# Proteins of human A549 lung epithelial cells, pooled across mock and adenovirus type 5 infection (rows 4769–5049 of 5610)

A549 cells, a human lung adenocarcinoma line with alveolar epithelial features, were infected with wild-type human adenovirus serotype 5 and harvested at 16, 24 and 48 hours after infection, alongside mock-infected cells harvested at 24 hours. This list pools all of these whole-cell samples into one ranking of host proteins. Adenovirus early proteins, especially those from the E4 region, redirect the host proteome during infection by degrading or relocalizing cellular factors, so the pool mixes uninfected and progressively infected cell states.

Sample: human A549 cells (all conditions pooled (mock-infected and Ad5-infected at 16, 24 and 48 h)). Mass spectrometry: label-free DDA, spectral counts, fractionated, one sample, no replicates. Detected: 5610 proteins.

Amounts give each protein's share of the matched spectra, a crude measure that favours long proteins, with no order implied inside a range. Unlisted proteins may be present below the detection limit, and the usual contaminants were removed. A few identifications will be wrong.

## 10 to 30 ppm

| gene | name |
| --- | --- |
| ACBD6 | Acyl-CoA-binding domain-containing protein 6 |
| ADO | 2-aminoethanethiol dioxygenase |
| AKAP11 | A-kinase anchor protein 11 |
| ANKRD52 | Serine/threonine-protein phosphatase 6 regulatory ankyrin repeat subunit C |
| ARHGEF11 | Rho guanine nucleotide exchange factor 11 |
| ARRB2 | Beta-arrestin-2 |
| BAK1 | Bcl-2 homologous antagonist/killer |
| BCAS3 | BCAS3 microtubule associated cell migration factor |
| BCKDHB | 2-oxoisovalerate dehydrogenase subunit beta, mitochondrial |
| BLOC1S3 | Biogenesis of lysosome-related organelles complex 1 subunit 3 |
| BNIP1 | Vesicle transport protein SEC20 |
| CCNC | Cyclin-C |
| CCNY | Cyclin-Y |
| CD38 | ADP-ribosyl cyclase/cyclic ADP-ribose hydrolase 1 |
| CDCA8 | Borealin |
| CDK16 | Cyclin-dependent kinase 16 |
| CEP85 | Centrosomal protein of 85 kDa |
| CLDND1 | Claudin domain-containing protein 1 |
| CLEC16A | Protein CLEC16A |
| CNEP1R1 | Nuclear envelope phosphatase-regulatory subunit 1 |
| CPTP | Ceramide-1-phosphate transfer protein |
| CSNK1D | Casein kinase I isoform delta |
| CYSTM1 | Cysteine-rich and transmembrane domain-containing protein 1 |
| DCK | Deoxycytidine kinase |
| DCP1B | mRNA-decapping enzyme 1B |
| DDX3Y | ATP-dependent RNA helicase DDX3Y |
| DIS3L | DIS3-like exonuclease 1 |
| ELP5 | Elongator complex protein 5 |
| EOGT | EGF domain-specific O-linked N-acetylglucosamine transferase |
| ERI3 | ERI1 exoribonuclease 3 |
| FAM118B | Protein FAM118B |
| FARP2 | FERM, ARHGEF and pleckstrin domain-containing protein 2 |
| FBXO21 | F-box only protein 21 |
| GGA1 | ADP-ribosylation factor-binding protein GGA1 |
| GGA2 | ADP-ribosylation factor-binding protein GGA2 |
| GPX1 | Glutathione peroxidase 1 |
| GSPT2 | Eukaryotic peptide chain release factor GTP-binding subunit ERF3B |
| HASPIN | Serine/threonine-protein kinase haspin |
| HAUS5 | HAUS augmin-like complex subunit 5 |
| HERC5 | E3 ISG15--protein ligase HERC5 |
| HSD17B7 | 3-keto-steroid reductase/17-beta-hydroxysteroid dehydrogenase 7 |
| IFT74 | Intraflagellar transport protein 74 homolog |
| IQGAP2 | Ras GTPase-activating-like protein IQGAP2 |
| IQSEC1 | IQ motif and SEC7 domain-containing protein 1 |
| ITGA5 | Integrin alpha-5 |
| JUNB | Transcription factor JunB |
| KIAA1671 | Uncharacterized protein KIAA1671 |
| KIF3B | Kinesin-like protein KIF3B |
| KRAS | GTPase KRas |
| MASTL | Serine/threonine-protein kinase greatwall |
| MCM10 | Protein MCM10 homolog |
| MECP2 | Methyl-CpG-binding protein 2 |
| MELK | Maternal embryonic leucine zipper kinase |
| METTL14 | N(6)-adenosine-methyltransferase non-catalytic subunit METTL14 |
| MIER1 | Mesoderm induction early response protein 1 |
| MIS12 | Protein MIS12 homolog |
| MKRN2 | E3 ubiquitin-protein ligase makorin-2 |
| MRPL51 | Large ribosomal subunit protein mL51 |
| MRTFB | Myocardin-related transcription factor B |
| MT-ND2 | NADH-ubiquinone oxidoreductase chain 2 |
| MTUS1 | Microtubule-associated tumor suppressor 1 |
| MTX3 | Metaxin-3 |
| NABP2 | SOSS complex subunit B1 |
| NADSYN1 | Glutamine-dependent NAD(+) synthetase |
| NDUFAF5 | Arginine-hydroxylase NDUFAF5, mitochondrial |
| NECTIN3 | Nectin-3 |
| NSD1 | Histone-lysine N-methyltransferase, H3 lysine-36 specific |
| PAAF1 | Proteasomal ATPase-associated factor 1 |
| PAXBP1 | PAX3- and PAX7-binding protein 1 |
| PCF11 | Pre-mRNA cleavage complex 2 protein Pcf11 |
| PDF | Peptide deformylase, mitochondrial |
| PECR | Peroxisomal trans-2-enoyl-CoA reductase |
| PEG10 | Retrotransposon-derived protein PEG10 |
| PIBF1 | Progesterone-induced-blocking factor 1 |
| PINX1 | PIN2/TERF1-interacting telomerase inhibitor 1 |
| PKD2 | Polycystin-2 |
| PKN1 | Serine/threonine-protein kinase N1 |
| PLCD1 | 1-phosphatidylinositol 4,5-bisphosphate phosphodiesterase delta-1 |
| POU2F1 | POU domain, class 2, transcription factor 1 |
| PRAG1 | Inactive tyrosine-protein kinase PRAG1 |
| PRSS23 | Serine protease 23 |
| RAB4B | Ras-related protein Rab-4B |
| RANBP10 | Ran-binding protein 10 |
| RECQL5 | ATP-dependent DNA helicase Q5 |
| RFX5 | DNA-binding protein RFX5 |
| RMND5A | E3 ubiquitin-protein transferase RMND5A |
| RNASEL | 2-5A-dependent ribonuclease |
| RTN1 | Reticulon-1 |
| SAMD9 | Sterile alpha motif domain-containing protein 9 |
| SCAP | Sterol regulatory element-binding protein cleavage-activating protein |
| SDE2 | Splicing regulator SDE2 |
| SELENOT | Thioredoxin reductase-like selenoprotein T |
| SFT2D3 | Vesicle transport protein SFT2C |
| SLC30A6 | Zinc transporter 6 |
| SLC5A6 | Sodium-dependent multivitamin transporter |
| SMAD5 | Mothers against decapentaplegic homolog 5 |
| SORBS3 | Vinexin |
| SPG21 | Maspardin |
| SPG7 | Mitochondrial inner membrane m-AAA protease component paraplegin |
| STK10 | Serine/threonine-protein kinase 10 |
| STRN3 | Striatin-3 |
| STX16 | Syntaxin-16 |
| SULT2B1 | Sulfotransferase 2B1 |
| TADA2B | Transcriptional adapter 2-beta |
| TADA3 | Transcriptional adapter 3 |
| TANC2 | Protein TANC2 |
| TAOK3 | Serine/threonine-protein kinase TAO3 |
| TBC1D2 | TBC1 domain family member 2A |
| TBK1 | Serine/threonine-protein kinase TBK1 |
| TFB1M | Dimethyladenosine transferase 1, mitochondrial |
| THNSL1 | Threonine synthase-like 1 |
| TMEM223 | Transmembrane protein 223 |
| TMUB2 | Transmembrane and ubiquitin-like domain-containing protein 2 |
| TSPAN6 | Tetraspanin-6 |
| TTC17 | Tetratricopeptide repeat protein 17 |
| TUSC3 | Dolichyl-diphosphooligosaccharide--protein glycosyltransferase subunit TUSC3 |
| TWNK | Twinkle mtDNA helicase |
| UBAC1 | Ubiquitin-associated domain-containing protein 1 |
| UBE2J1 | Ubiquitin-conjugating enzyme E2 J1 |
| USP4 | Ubiquitin carboxyl-terminal hydrolase 4 |
| VLDLR | Very low-density lipoprotein receptor |
| WASH6P | WAS protein family homolog 6 |
| WIPF2 | WAS/WASL-interacting protein family member 2 |
| WWTR1 | WW domain-containing transcription regulator protein 1 |
| XXYLT1 | Xyloside xylosyltransferase 1 |
| XYLT2 | Xylosyltransferase 2 |
| YIF1A | Protein YIF1A |
| ZNF217 | Zinc finger protein 217 |
| ZNHIT2 | Zinc finger HIT domain-containing protein 2 |

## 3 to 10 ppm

| gene | protein |
| --- | --- |
| AFF4 | AF4/FMR2 family member 4 |
| AMIGO2 | Amphoterin-induced protein 2 |
| ANKIB1 | Ankyrin repeat and IBR domain-containing protein 1 |
| ANKRD40 | Ankyrin repeat domain-containing protein 40 |
| ANKRD54 | Ankyrin repeat domain-containing protein 54 |
| APBB1 | Amyloid beta precursor protein binding family B member 1 |
| ARHGAP12 | Rho GTPase-activating protein 12 |
| ARHGAP23 | Rho GTPase-activating protein 23 |
| ARL6 | ADP-ribosylation factor-like protein 6 |
| ASAP2 | Arf-GAP with SH3 domain, ANK repeat and PH domain-containing protein 2 |
| ASPM | Abnormal spindle-like microcephaly-associated protein |
| ATG101 | Autophagy-related protein 101 |
| B4GAT1 | Beta-1,4-glucuronyltransferase 1 |
| BCAR3 | Breast cancer anti-estrogen resistance protein 3 |
| BCL2L12 | Bcl-2-like protein 12 |
| BMP2K | BMP-2-inducible protein kinase |
| BRD7 | Bromodomain-containing protein 7 |
| C2CD2 | C2 domain-containing protein 2 |
| CAAP1 | Caspase activity and apoptosis inhibitor 1 |
| CBLL1 | E3 ubiquitin-protein ligase Hakai |
| CCDC25 | Coiled-coil domain-containing protein 25 |
| CCDC59 | Thyroid transcription factor 1-associated protein 26 |
| CCDC90B | Coiled-coil domain-containing protein 90B, mitochondrial |
| CDA | Cytidine deaminase |
| CENPI | Centromere protein I |
| CEP55 | Centrosomal protein of 55 kDa |
| CEP89 | Centrosomal protein of 89 kDa |
| CEPT1 | Choline/ethanolaminephosphotransferase 1 |
| CIZ1 | Cip1-interacting zinc finger protein |
| CKAP2 | Cytoskeleton-associated protein 2 |
| CKB | Creatine kinase B-type |
| CLTCL1 | Clathrin heavy chain 2 |
| COL4A1 | Collagen alpha-1(IV) chain |
| COMMD6 | COMM domain-containing protein 6 |
| CRIPT | Cysteine-rich PDZ-binding protein |
| DCP1A | mRNA-decapping enzyme 1A |
| DIAPH2 | Protein diaphanous homolog 2 |
| DNAJC25 | DnaJ homolog subfamily C member 25 |
| DVL2 | Segment polarity protein dishevelled homolog DVL-2 |
| ECSIT | Evolutionarily conserved signaling intermediate in Toll pathway, mitochondrial |
| EEPD1 | Endonuclease/exonuclease/phosphatase family domain-containing protein 1 |
| EFNA5 | Ephrin-A5 |
| EMC10 | ER membrane protein complex subunit 10 |
| EP300 | Histone acetyltransferase p300 |
| ESRRA | Steroid hormone receptor ERR1 |
| FAM111A | Serine protease FAM111A |
| FAM118A | Protein FAM118A |
| FBXO11 | F-box only protein 11 |
| FBXO28 | F-box only protein 28 |
| FBXO30 | F-box only protein 30 |
| FLYWCH2 | FLYWCH family member 2 |
| FSTL3 | Follistatin-related protein 3 |
| FZD2 | Frizzled-2 |
| GABPA | GA-binding protein alpha chain |
| GLIPR2 | Golgi-associated plant pathogenesis-related protein 1 |
| GOLPH3L | Golgi phosphoprotein 3-like |
| GPATCH11 | G patch domain-containing protein 11 |
| GSK3B | Glycogen synthase kinase-3 beta |
| HEBP2 | Heme-binding protein 2 |
| HMGCL | Hydroxymethylglutaryl-CoA lyase, mitochondrial |
| HSPG2 | Basement membrane-specific heparan sulfate proteoglycan core protein |
| ICMT | Protein-S-isoprenylcysteine O-methyltransferase |
| INO80 | Chromatin-remodeling ATPase INO80 |
| INPP5A | Inositol polyphosphate-5-phosphatase A |
| INTS8 | Integrator complex subunit 8 |
| ISG20L2 | Interferon-stimulated 20 kDa exonuclease-like 2 |
| KDM5A | Lysine-specific demethylase 5A |
| KIF13A | Kinesin-like protein KIF13A |
| KLC4 | Kinesin light chain 4 |
| LIPA | Lysosomal acid lipase/cholesteryl ester hydrolase |
| LLGL1 | Lethal(2) giant larvae protein homolog 1 |
| LPIN3 | Phosphatidate phosphatase LPIN3 |
| LXN | Latexin |
| LYRM7 | Complex III assembly factor LYRM7 |
| LZTS2 | Leucine zipper putative tumor suppressor 2 |
| MBD4 | Methyl-CpG-binding domain protein 4 |
| MED13L | Mediator of RNA polymerase II transcription subunit 13-like |
| MEST | Mesoderm-specific transcript homolog protein |
| METTL2B | tRNA N(3)-cytidine methyltransferase METTL2B |
| MICALL1 | MICAL-like protein 1 |
| MIGA1 | Mitoguardin 1 |
| MINDY3 | Ubiquitin carboxyl-terminal hydrolase MINDY-3 |
| MIOS | GATOR2 complex protein MIOS |
| MLKL | Mixed lineage kinase domain-like protein |
| MOCS3 | Adenylyltransferase and sulfurtransferase MOCS3 |
| MORF4L2 | Mortality factor 4-like protein 2 |
| MRFAP1 | MORF4 family-associated protein 1 |
| MRPS24 | Small ribosomal subunit protein uS3m |
| MTMR6 | Phosphatidylinositol-3,5-bisphosphate 3-phosphatase MTMR6 |
| MYO9B | Unconventional myosin-IXb |
| NFATC2IP | NFATC2-interacting protein |
| NRF1 | Nuclear respiratory factor 1 |
| NUF2 | Kinetochore protein Nuf2 |
| OCC1 | Overexpressed in colon carcinoma 1 protein |
| PARP16 | Protein mono-ADP-ribosyltransferase PARP16 |
| PDLIM2 | PDZ and LIM domain protein 2 |
| PDPK1 | 3-phosphoinositide-dependent protein kinase 1 |
| PEDS1 | Plasmanylethanolamine desaturase 1 |
| PGM2L1 | Glucose 1,6-bisphosphate synthase |
| PHC3 | Polyhomeotic-like protein 3 |
| PHKA2 | Phosphorylase b kinase regulatory subunit alpha, liver isoform |
| PIGQ | Phosphatidylinositol N-acetylglucosaminyltransferase subunit Q |
| POF1B | Protein POF1B |
| POLD4 | DNA polymerase delta subunit 4 |
| POLR1H | DNA-directed RNA polymerase I subunit RPA12 |
| POLR2K | DNA-directed RNA polymerases I, II, and III subunit RPABC4 |
| PPM1A | Protein phosphatase 1A |
| PPP3CC | Serine/threonine-protein phosphatase 2B catalytic subunit gamma isoform |
| PTGR3 | Prostaglandin reductase 3 |
| PXMP2 | Peroxisomal membrane protein 2 |
| QPCTL | Glutaminyl-peptide cyclotransferase-like protein |
| RABEP2 | Rab GTPase-binding effector protein 2 |
| RBKS | Ribokinase |
| RBMX2 | RNA-binding motif protein, X-linked 2 |
| RBPJ | Recombining binding protein suppressor of hairless |
| RC3H1 | Roquin-1 |
| RFX1 | MHC class II regulatory factor RFX1 |
| RTL8A | Retrotransposon Gag-like protein 8A |
| RTN2 | Reticulon-2 |
| SAP30 | Histone deacetylase complex subunit SAP30 |
| SDHAF2 | Succinate dehydrogenase assembly factor 2, mitochondrial |
| SETX | Probable helicase senataxin |
| SLBP | Histone RNA hairpin-binding protein |
| SLC25A46 | Mitochondrial outer membrane protein SLC25A46 |
| SLC39A6 | Zinc transporter ZIP6 |
| SLC66A3 | Solute carrier family 66 member 3 |
| SMAD2 | Mothers against decapentaplegic homolog 2 |
| SNF8 | Vacuolar-sorting protein SNF8 |
| SPC25 | Kinetochore protein Spc25 |
| SPIN1 | Spindlin-1 |
| SUPT20H | Transcription factor SPT20 homolog |
| SYNRG | Synergin gamma |
| TET2 | Methylcytosine dioxygenase TET2 |
| TIMM29 | Mitochondrial import inner membrane translocase subunit Tim29 |
| TLCD3A | TLC domain-containing protein 3A |
| TLCD4 | TLC domain-containing protein 4 |
| TMEM102 | Transmembrane protein 102 |
| TMEM126B | Complex I assembly factor TMEM126B, mitochondrial |
| TMEM132A | Transmembrane protein 132A |
| TOP3B | DNA topoisomerase 3-beta-1 |
| TPD52L1 | Tumor protein D53 |
| TRIM59 | Tripartite motif-containing protein 59 |
| TSPYL5 | Testis-specific Y-encoded-like protein 5 |
| TTF2 | Transcription termination factor 2 |
| UBE2L6 | Ubiquitin/ISG15-conjugating enzyme E2 L6 |
| UCKL1 | Uridine-cytidine kinase-like 1 |
| UGGT2 | UDP-glucose:glycoprotein glucosyltransferase 2 |
| USE1 | Vesicle transport protein USE1 |
| VPS26B | Vacuolar protein sorting-associated protein 26B |
| ZBTB11 | Zinc finger and BTB domain-containing protein 11 |
| ZNF878 | Zinc finger protein 878 |
| ZSCAN21 | Zinc finger and SCAN domain-containing protein 21 |